**Proteome changes in human MDA-MB-231 breast cancer cells after 24 h of the MNK/p70S6K inhibitor HSND80**

MDA-MB-231 triple-negative breast cancer cells were exposed to 500 nM HSND80 or DMSO vehicle for 24 hours, and their whole-cell proteomes were compared by label-free mass spectrometry. HSND80 is a ponatinib-derived dual inhibitor of MNK1/2, kinases that phosphorylate eIF4E to control cap-dependent translation, and of p70S6K, an mTOR effector that promotes protein synthesis and growth.

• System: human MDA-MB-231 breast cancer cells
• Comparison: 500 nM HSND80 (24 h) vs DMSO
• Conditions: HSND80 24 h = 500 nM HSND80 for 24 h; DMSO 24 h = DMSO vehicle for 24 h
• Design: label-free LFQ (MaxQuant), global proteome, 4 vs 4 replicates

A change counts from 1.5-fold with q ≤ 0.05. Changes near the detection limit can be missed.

Of 2236 proteins compared, 10 were higher and 11 lower in “HSND80 24 h” than in “DMSO 24 h”.

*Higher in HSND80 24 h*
gene,name,fold_change,consistent_replicates,q
PHGDH,D-3-phosphoglycerate dehydrogenase,4.6-fold,4/4,0.05
ASNS,Asparagine synthetase [glutamine-hydrolyzing],3.1-fold,4/4,0.0006
PSAT1,Phosphoserine aminotransferase,2.6-fold,4/4,0.03
APP,Amyloid-beta precursor protein,2.5-fold,3/3,0.03
ECI1,"Enoyl-CoA delta isomerase 1, mitochondrial",2-fold,3/3,0.03
ALDH2,"Aldehyde dehydrogenase, mitochondrial",1.9-fold,4/4,0.01
CTSD,Cathepsin D,1.7-fold,4/4,0.01
SLC3A2,Amino acid transporter heavy chain SLC3A2,1.6-fold,4/4,0.04
IDH1,Isocitrate dehydrogenase [NADP] cytoplasmic,1.6-fold,4/4,0.04
AARS1,"Alanine--tRNA ligase, cytoplasmic",1.5-fold,4/4,0.03

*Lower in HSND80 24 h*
gene,protein_name,fold_change,consistent_replicates,q
TPX2,Targeting protein for Xklp2,8.2-fold,4/4,0.0006
ANLN,Anillin,3.7-fold,3/3,0.05
DNMT1,DNA (cytosine-5)-methyltransferase 1,3-fold,3/3,0.002
MKI67,Proliferation marker protein Ki-67,2.6-fold,4/4,0.03
DLGAP5,Disks large-associated protein 5,2.5-fold,4/4,0.01
KLC2,Kinesin light chain 2,2.3-fold,4/4,0.01
KIF2C,Kinesin-like protein KIF2C,2.1-fold,3/3,0.01
KPNA2,Importin subunit alpha-1,2-fold,4/4,0.03
DNMBP,Dynamin-binding protein,1.9-fold,4/4,0.04
PBK,Lymphokine-activated killer T-cell-originated protein kinase,1.8-fold,3/3,0.03
SRPK1,SRSF protein kinase 1,1.6-fold,4/4,0.03

The serine-synthesis enzymes PHGDH and PSAT1 rise together with ASNS, the amino-acid transporter subunit SLC3A2 and alanyl-tRNA synthetase, which is consistent with an amino-acid stress response. Mitotic and proliferation proteins (TPX2, ANLN, MKI67, DLGAP5, KIF2C, PBK) fall, suggesting fewer dividing cells after treatment.